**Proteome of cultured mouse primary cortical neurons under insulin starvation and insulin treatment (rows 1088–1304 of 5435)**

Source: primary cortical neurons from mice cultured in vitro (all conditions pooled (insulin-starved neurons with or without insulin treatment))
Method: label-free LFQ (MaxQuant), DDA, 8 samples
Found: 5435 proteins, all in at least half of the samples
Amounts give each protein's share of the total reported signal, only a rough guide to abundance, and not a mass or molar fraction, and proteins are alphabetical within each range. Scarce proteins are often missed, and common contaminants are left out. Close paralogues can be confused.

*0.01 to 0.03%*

| Gene | Protein name |
| --- | --- |
| Aak1 | AP2-associated protein kinase 1 |
| Abhd12 | Lysophosphatidylserine lipase ABHD12 |
| Acox1 | Peroxisomal acyl-coenzyme A oxidase 1 |
| Acp2 | Lysosomal acid phosphatase |
| Acsl6 | Long-chain-fatty-acid--CoA ligase 6 |
| Adss2 | Adenylosuccinate synthetase isozyme 2 |
| Akr1b1 | Aldo-keto reductase family 1 member B1 |
| Aldh1l2 | Mitochondrial 10-formyltetrahydrofolate dehydrogenase |
| Aldoc | Fructose-bisphosphate aldolase C |
| Anxa2 | Annexin A2 |
| Arf6 | ADP-ribosylation factor 6 |
| Arhgap35 | Rho GTPase-activating protein 35 |
| Arl8b | ADP-ribosylation factor-like protein 8B |
| Arxes2/Arxes1 | Adipocyte-related X-chromosome expressed sequence 2 |
| Asah1 | Acid ceramidase |
| Atad3a | ATPase family AAA domain-containing protein 3A |
| Bcas2 | Pre-mRNA-splicing factor SPF27 |
| Bsg | Basigin |
| Bzw2 | eIF5-mimic protein 1 |
| Cacybp | Calcyclin-binding protein |
| Camk2g | Calcium/calmodulin-dependent protein kinase type II subunit gamma |
| Camkv | CaM kinase-like vesicle-associated protein |
| Cdc37 | Hsp90 co-chaperone Cdc37 |
| Celf1 | CUGBP Elav-like family member 1 |
| Chchd6 | MICOS complex subunit Mic25 |
| Cltb | Clathrin light chain B |
| Copz1 | Coatomer subunit zeta-1 |
| Coro1b | Coronin-1B |
| Crip2 | Cysteine-rich protein 2 |
| Crk | Adapter molecule crk |
| Crkl | Crk-like protein |
| Csde1 | Cold shock domain-containing protein E1 |
| Csnk1a1 | Casein kinase I isoform alpha |
| Cstf3 | Cleavage stimulation factor subunit 3 |
| Ctbp1 | C-terminal-binding protein 1 |
| Cttn | Src substrate cortactin |
| Dbt | Lipoamide acyltransferase component of branched-chain alpha-keto acid dehydrogenase complex, mitochondrial |
| Ddah1 | N(G),N(G)-dimethylarginine dimethylaminohydrolase 1 |
| Ddx3y | ATP-dependent RNA helicase DDX3Y |
| Ddx6 | Probable ATP-dependent RNA helicase DDX6 |
| Dhcr7 | 7-dehydrocholesterol reductase |
| Dhx36 | ATP-dependent DNA/RNA helicase DHX36 |
| Dnajb11 | DnaJ homolog subfamily B member 11 |
| Dop1b | Protein DOP1B |
| Drg1 | Developmentally-regulated GTP-binding protein 1 |
| Eif3d | Eukaryotic translation initiation factor 3 subunit D |
| Eif3f | Eukaryotic translation initiation factor 3 subunit F |
| Eif3g | Eukaryotic translation initiation factor 3 subunit G |
| Eif3l | Eukaryotic translation initiation factor 3 subunit L |
| Emd | Emerin |
| Erc1 | ELKS/Rab6-interacting/CAST family member 1 |
| Eri3 | ERI1 exoribonuclease 3 |
| Etfb | Electron transfer flavoprotein subunit beta |
| Faxc | Failed axon connections homolog |
| Fyn | Tyrosine-protein kinase Fyn |
| Gcn1 | Stalled ribosome sensor GCN1 |
| Get1 | Guided entry of tail-anchored proteins factor 1 |
| Glg1 | Golgi apparatus protein 1 |
| Gnai1 | Guanine nucleotide-binding protein G(i) subunit alpha-1 |
| Grcc10 | Protein C10 |
| H1f10 | H1 histone family, member X |
| Hadh | Hydroxyacyl-coenzyme A dehydrogenase, mitochondrial |
| Hcfc1 | Host cell factor 1 |
| Hmgb3 | High mobility group protein B3 |
| Hprt1 | Hypoxanthine-guanine phosphoribosyltransferase |
| Hspa12a | Heat shock 70 kDa protein 12A |
| Iars1 | Isoleucine--tRNA ligase, cytoplasmic |
| Iars2 | Isoleucine--tRNA ligase, mitochondrial |
| Inpp4a | Inositol polyphosphate-4-phosphatase type I A |
| Isoc2a | Isochorismatase domain-containing protein 2A |
| Khdrbs3 | KH domain-containing, RNA-binding, signal transduction-associated protein 3 |
| Khsrp | Far upstream element-binding protein 2 |
| Lamtor5 | Ragulator complex protein LAMTOR5 |
| Letm1 | Mitochondrial proton/calcium exchanger protein |
| Lgr4 | Leucine-rich repeat-containing G-protein coupled receptor 4 |
| Mars1 | Methionine--tRNA ligase, cytoplasmic |
| Mcts1 | Malignant T-cell-amplified sequence 1 |
| Mecp2 | Methyl-CpG-binding protein 2 |
| Mfge8 | Lactadherin |
| Mob4 | MOB-like protein phocein |
| Mpdu1 | Mannose-P-dolichol utilization defect 1 protein |
| Mrpl19 | Large ribosomal subunit protein bL19m |
| Mrps26 | Small ribosomal subunit protein mS26 |
| Msmo1 | Methylsterol monooxygenase 1 |
| Mtch1 | Mitochondrial carrier homolog 1 |
| Mthfd1 | C-1-tetrahydrofolate synthase, cytoplasmic |
| Mvd | Diphosphomevalonate decarboxylase |
| Myo18a | Unconventional myosin-XVIIIa |
| Ndufaf4 | NADH dehydrogenase [ubiquinone] 1 alpha subcomplex assembly factor 4 |
| Ndufb4 | NADH dehydrogenase [ubiquinone] 1 beta subcomplex subunit 4 |
| Negr1 | Neuronal growth regulator 1 |
| Nfix | Nuclear factor 1 X-type |
| Nipsnap3b | Protein NipSnap homolog 3B |
| Nolc1 | Nucleolar and coiled-body phosphoprotein 1 |
| Nt5dc3 | 5'-nucleotidase domain-containing protein 3 |
| Opcml | Opioid binding protein/cell adhesion molecule-like |
| Pa2g4 | Proliferation-associated protein 2G4 |
| Parp9 | Protein mono-ADP-ribosyltransferase PARP9 |
| Pcyox1l | Prenylcysteine oxidase 1-like |
| Pdxk | Pyridoxal kinase |
| Pfkm | ATP-dependent 6-phosphofructokinase, muscle type |
| Phyhipl | Phytanoyl-CoA hydroxylase-interacting protein-like |
| Plppr1 | Phospholipid phosphatase-related protein type 1 |
| Podxl2 | Podocalyxin-like protein 2 |
| Ppp1r9b | Neurabin-2 |
| Ppp2ca | Serine/threonine-protein phosphatase 2A catalytic subunit alpha isoform |
| Ppp2r5e | Serine/threonine-protein phosphatase 2A 56 kDa regulatory subunit epsilon isoform |
| Praf2 | PRA1 family protein 2 |
| Prkcsh | Glucosidase 2 subunit beta |
| Prp4k | Serine/threonine-protein kinase PRP4 homolog |
| Prxl2a | Peroxiredoxin-like 2A |
| Psmb6 | Proteasome subunit beta type-6 |
| Ptpn11 | Tyrosine-protein phosphatase non-receptor type 11 |
| Pycr1 | Pyrroline-5-carboxylate reductase 1, mitochondrial |
| Pycr2 | Pyrroline-5-carboxylate reductase 2 |
| Rab3c | Ras-related protein Rab-3C |
| Rab6b | Ras-related protein Rab-6B |
| Raly | RNA-binding protein Raly |
| Rbm8a | RNA-binding protein 8A |
| Rcn2 | Reticulocalbin-2 |
| Rdx | Radixin |
| RO60 | RNA-binding protein Ro60 |
| Samm50 | Sorting and assembly machinery component 50 homolog |
| Sdc3 | Syndecan-3 |
| Sdcbp | Syntenin-1 |
| Sec22b | Vesicle-trafficking protein SEC22b |
| Sec61a1 | Protein transport protein Sec61 subunit alpha isoform 1 |
| Sec63 | Translocation protein SEC63 homolog |
| Septin11 | Septin-11 |
| Septin2 | Septin-2 |
| Sestd1 | SEC14 domain and spectrin repeat-containing protein 1 |
| Sh3gl2 | Endophilin-A1 |
| Skp1 | S-phase kinase-associated protein 1 |
| Slc25a13 | Electrogenic aspartate/glutamate antiporter SLC25A13, mitochondrial |
| Slc25a51 | Mitochondrial nicotinamide adenine dinucleotide transporter SLC25A51 |
| Smarca5 | SWI/SNF-related matrix-associated actin-dependent regulator of chromatin subfamily A member 5 |
| Smu1 | WD40 repeat-containing protein SMU1 |
| Snrpa | U1 small nuclear ribonucleoprotein A |
| Snrpa1 | U2 small nuclear ribonucleoprotein A' |
| Snx3 | Sorting nexin-3 |
| Spast | Spastin |
| Spcs2 | Signal peptidase complex subunit 2 |
| Src | Proto-oncogene tyrosine-protein kinase Src |
| Srp68 | Signal recognition particle subunit SRP68 |
| Srsf4 | Serine/arginine-rich splicing factor 4 |
| Strap | Serine-threonine kinase receptor-associated protein |
| Strbp | Spermatid perinuclear RNA-binding protein |
| Stt3a | Dolichyl-diphosphooligosaccharide--protein glycosyltransferase subunit STT3A |
| Syn3 | Synapsin-3 |
| Tbca | Tubulin-specific chaperone A |
| Thoc2 | THO complex subunit 2 |
| Thoc6 | THO complex subunit 6 homolog |
| Timm10 | Mitochondrial import inner membrane translocase subunit Tim10 |
| Timm13 | Mitochondrial import inner membrane translocase subunit Tim13 |
| Tmed9 | Transmembrane emp24 domain-containing protein 9 |
| Tmem14c | Transmembrane protein 14C |
| Tmem35a | Novel acetylcholine receptor chaperone |
| Tollip | Toll-interacting protein |
| Top1 | DNA topoisomerase 1 |
| Tpr | Nucleoprotein TPR |
| Trim32 | E3 ubiquitin-protein ligase TRIM32 |
| Ube2d3/Ube2d2 | Ubiquitin-conjugating enzyme E2 D3 |
| Ube2o | (E3-independent) E2 ubiquitin-conjugating enzyme UBE2O |
| Ubqln1 | Ubiquilin-1 |
| Ubqln2 | Ubiquilin-2 |
| Ubr4 | E3 ubiquitin-protein ligase UBR4 |
| Usp14 | Ubiquitin carboxyl-terminal hydrolase 14 |
| Usp39 | Ubiquitin carboxyl-terminal hydrolase 39 |
| Vrk1 | Serine/threonine-protein kinase VRK1 |
| Wdr11 | WD repeat-containing protein 11 |
| Xab2 | Pre-mRNA-splicing factor SYF1 |
| Xpo5 | Exportin-5 |
| Xrn2 | 5'-3' exoribonuclease 2 |

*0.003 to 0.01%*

| Gene | Protein name |
| --- | --- |
| Acot2 | Acyl-coenzyme A thioesterase 2, mitochondrial |
| Acsf2 | Medium-chain acyl-CoA ligase ACSF2, mitochondrial |
| Bcap31 | B-cell receptor-associated protein 31 |
| Calb1 | Calbindin |
| Capza1 | F-actin-capping protein subunit alpha-1 |
| Ccdc47 | PAT complex subunit CCDC47 |
| Cd99l2 | CD99 antigen-like protein 2 |
| Cep162 | Centrosomal protein of 162 kDa |
| Dad1 | Dolichyl-diphosphooligosaccharide--protein glycosyltransferase subunit DAD1 |
| Elavl4 | ELAV-like protein 4 |
| Exoc8 | Exocyst complex component 8 |
| Fsd1 | Fibronectin type III and SPRY domain-containing protein 1 |
| Gpd1l | Glycerol-3-phosphate dehydrogenase 1-like protein |
| Ifit1 | Antiviral innate immune response effector IFIT1 |
| Isg15 | Ubiquitin-like protein ISG15 |
| Isoc1 | Isochorismatase domain-containing protein 1 |
| Kif2a | Kinesin-like protein KIF2A |
| Lamc1 | Laminin subunit gamma-1 |
| Lasp1 | LIM and SH3 domain protein 1 |
| Ndel1 | Nuclear distribution protein nudE-like 1 |
| Ndufa5 | NADH dehydrogenase [ubiquinone] 1 alpha subcomplex subunit 5 |
| Ndufb9 | NADH dehydrogenase [ubiquinone] 1 beta subcomplex subunit 9 |
| Ndufs4 | NADH dehydrogenase [ubiquinone] iron-sulfur protein 4, mitochondrial |
| Nmral1 | NmrA-like family domain-containing protein 1 |
| Prkce | Protein kinase C epsilon type |
| Rab35 | Ras-related protein Rab-35 |
| Rprd1b | Regulation of nuclear pre-mRNA domain-containing protein 1B |
| Rps27a | Ubiquitin-ribosomal protein eS31 fusion protein |
| Rptor | Regulatory-associated protein of mTOR |
| Sap18 | Histone deacetylase complex subunit SAP18 |
| Scaf4 | SR-related and CTD-associated factor 4 |
| Scfd1 | Sec1 family domain-containing protein 1 |
| Sec24b | SEC24 homolog B, COPII coat complex component |
| Sf3a1 | Splicing factor 3A subunit 1 |
| Snrpf | Small nuclear ribonucleoprotein F |
| Srgap3 | SLIT-ROBO Rho GTPase-activating protein 3 |
| Srrt | Serrate RNA effector molecule homolog |
| Tbcb | Tubulin-folding cofactor B |
| Tbcd | Tubulin-specific chaperone D |
| Tln2 | Talin-2 |
| Trim3 | Tripartite motif-containing protein 3 |
| Ube2m | NEDD8-conjugating enzyme Ubc12 |
| Vars1 | Valine--tRNA ligase |
| Vps26b | Vacuolar protein sorting-associated protein 26B |